## Polar metabolites in Prochlorococcus MED4 cultures 48 hours after low-dose P-SSP7 infection

Non-axenic Prochlorococcus marinus MED4 cultures were given the T7-like cyanophage P-SSP7 at about one virus per thousand host cells and compared with uninfected cultures after 48 hours. Particulate polar metabolites were measured by HILIC LC-MS in positive mode. With such a low initial dose, a growing share of cells becomes infected over time.

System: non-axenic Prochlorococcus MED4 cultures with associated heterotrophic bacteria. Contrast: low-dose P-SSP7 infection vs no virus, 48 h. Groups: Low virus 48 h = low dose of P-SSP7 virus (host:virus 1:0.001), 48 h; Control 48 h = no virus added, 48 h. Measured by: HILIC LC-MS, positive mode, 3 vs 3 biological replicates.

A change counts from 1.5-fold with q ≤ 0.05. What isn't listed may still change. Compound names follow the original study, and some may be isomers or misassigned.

Of 38 compounds compared, none was higher and 3 lower in “Low virus 48 h” than in “Control 48 h”.

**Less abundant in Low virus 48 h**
- Ophthalmic acid: 11×, 3/3 agree
- Glutathione disulfide: 6.2×, 3/3 agree
- Aspartic acid: 6×, 3/3 agree

Ophthalmic acid, glutathione disulfide and aspartic acid are lower in infected cultures. These point to depletion of the glutathione system and of aspartate. One infected replicate culture differs somewhat from the other two, which suggests infection progressed unevenly between cultures.